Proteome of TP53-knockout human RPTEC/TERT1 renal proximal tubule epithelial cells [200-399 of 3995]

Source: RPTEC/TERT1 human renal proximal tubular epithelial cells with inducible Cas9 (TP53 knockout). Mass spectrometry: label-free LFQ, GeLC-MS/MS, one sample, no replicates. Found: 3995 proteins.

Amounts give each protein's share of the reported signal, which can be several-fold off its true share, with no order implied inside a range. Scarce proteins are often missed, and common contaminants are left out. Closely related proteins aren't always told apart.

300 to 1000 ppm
- AARS1 [P49588]
- ACTR2 [P61160]
- AHCY [P23526]
- AKR1A1 [P14550]
- ANXA4 [P09525]
- AP2B1 [P63010]
- ARCN1 [P48444]
- ARPC1B [O15143]
- ARPC2 [O15144]
- ARPC4 [P59998]
- ATP1A1/ATP1A3/ATP1A4/… [P05023]
- BSG [P35613]
- CACYBP [Q9HB71]
- CALU [O43852]
- CAND1/CAND2 [Q86VP6]
- CANX [P27824]
- CAPN2 [P17655]
- CAPZA1 [P52907]
- CAPZA2 [P47755]
- CAPZB [P47756]
- CD2AP [Q9Y5K6]
- CD59 [P13987]
- CKAP4 [Q07065]
- CLIC4 [Q9Y696]
- CNN3 [Q15417]
- COPB1 [P53618]
- COPB2 [P35606]
- CORO1C/CORO6 [Q9ULV4]
- COTL1 [Q14019]
- CRYZ [Q08257]
- CSRP1 [P21291]
- CTNNA1/CTNNA2 [P35221]
- CTSB [P07858]
- CTTN [Q14247]
- DARS1 [P14868]
- DBN1 [Q16643]
- DDX21 [Q9NR30]
- DDX39B [Q13838]
- DDX3X [O00571]
- DDX5 [P17844]
- DHX15 [O43143]
- DHX9 [Q08211]
- DPYSL2 [Q16555]
- DSP [P15924]
- EIF2S1 [P05198]
- EIF2S3/EIF2S3B [P41091]
- EIF3C/EIF3CL [Q99613]
- EIF4B [P23588]
- ELAVL1/ELAVL2/ELAVL4 [Q15717]
- EPRS1 [P07814]
- ERH [P84090]
- ESYT1 [Q9BSJ8]
- FKBP4 [Q02790]
- G3BP1 [Q13283]
- G6PD [P11413]
- GARS1 [P41250]
- GART [P22102]
- GNAI2/GNAO1/GNAT1/… [P04899]
- GNB1/GNB3 [P62873]
- GOT2 [P00505]
- H1-2 [P16403]
- HADHA [P40939]
- HDGF [P51858]
- HDLBP [Q00341]
- HINT1 [P49773]
- HK1 [P19367]
- HLA-B [P01889]
- HMGB2 [P26583]
- HNRNPAB [Q99729]
- HNRNPF [P52597]
- HSPA4 [P34932]
- HSPH1 [Q92598]
- HYOU1 [Q9Y4L1]
- IMMT [Q16891]
- IMPDH2 [P12268]
- ITGA3 [P26006]
- ITGAV [P06756]
- ITGB3 [P05106]
- KIF5B [P33176]
- KPNA2 [P52292]
- LASP1/NEBL [Q14847]
- LMNB2 [Q03252]
- LRPPRC [P42704]
- MACF1 [Q9UPN3]
- MAP1B/MAP1A [P46821]
- MAPRE1 [Q15691]
- MCM3 [P25205]
- MCM7 [P33993]
- MDH1 [P40925]
- MDH2 [P40926]
- MKI67 [P46013]
- MYH10 [P35580]
- MYL1/MYL3 [P05976]
- MYO1C [O00159]
- NAP1L1 [P55209]
- NAP1L4 [Q99733]
- NIBAN2 [Q96TA1]
- NNMT [P40261]
- NPEPPS/NPEPPSL1 [P55786]
- NUDC [Q9Y266]
- NUMA1 [Q14980]
- P4HA1 [P13674]
- PA2G4 [Q9UQ80]
- PAICS [P22234]
- PBK [Q96KB5]
- PCBP2/PCBP3 [Q15366]
- PCNA [P12004]
- PDLIM1 [O00151]
- PDLIM5 [Q96HC4]
- PEBP1 [P30086]
- PGD [P52209]
- PGM1 [P36871]
- PHB1 [P35232]
- PHB2 [Q99623]
- PLIN3 [O60664]
- PLS3 [P13797]
- POTEE/POTEF [Q6S8J3]
- PPA1 [Q15181]
- PPP1CA [P62136]
- PPP2R1A [P30153]
- PRDX6 [P30041]
- PRKCSH [P14314]
- PSMA1 [P25786]
- PSME1 [Q06323]
- PTBP1 [P26599]
- PTGES3 [Q15185]
- PTMA [P06454]
- PYGB [P11216]
- RAC1 [P63000]
- RBMX/RBMXL2/RBMXL3 [P38159]
- RCN1 [Q15293]
- RHOA [P61586]
- RNH1 [P13489]
- RPL11 [P62913]
- RPL13 [P26373]
- RPL22 [P35268]
- RPL23 [P62829]
- RPL23A [P62750]
- RPL26 [P61254]
- RPL27 [P61353]
- RPL27A [P46776]
- RPL3/RPL3L [P39023]
- RPL30 [P62888]
- RPL31 [P62899]
- RPL36 [Q9Y3U8]
- RPL6 [Q02878]
- RPL8 [P62917]
- RPLP2 [P05387]
- RPN1 [P04843]
- RPS10/RPS10P5 [P46783]
- RPS14 [P62263]
- RPS15A [P62244]
- RPS16 [P62249]
- RPS17 [P08708]
- RPS2 [P15880]
- RPS25 [P62851]
- RPS27 [P42677]
- RPS5 [P46782]
- RPS6 [P62753]
- RPS7 [P62081]
- RPS9 [P46781]
- RRBP1 [Q9P2E9]
- RTN4 [Q9NQC3]
- SEPTIN11 [Q9NVA2]
- SEPTIN2 [Q15019]
- SEPTIN7/SEPTIN14 [Q16181]
- SERBP1 [Q8NC51]
- SERPINE1 [P05121]
- SERPINH1 [P50454]
- SET/SETSIP [Q01105]
- SF3B1 [O75533]
- SF3B2 [Q13435]
- SFN [P31947]
- SHMT2 [P34897]
- SLC2A1 [P11166]
- SND1 [Q7KZF4]
- SNRPD2 [P62316]
- SRSF1 [Q07955]
- SRSF3 [P84103]
- STIP1 [P31948]
- STMN1 [P16949]
- SYNCRIP [O60506]
- TAGLN [Q01995]
- TARS1/TARS3 [P26639]
- TGFBI [Q15582]
- THBS1/THBS2/THBS3 [P07996]
- TJP1 [Q07157]
- TPR [P12270]
- TRIM28 [Q13263]
- TUBA1C [Q9BQE3]
- TUBA4A [P68366]
- TUBB3 [Q13509]
- TUBB6 [Q9BUF5]
- TUFM [P49411]
- TXNDC5 [Q8NBS9]
- UBE2N/UBE2NL [P61088]
- VARS1 [P26640]
- VDAC2 [P45880]
- YWHAH [Q04917]
- ZYX [Q15942]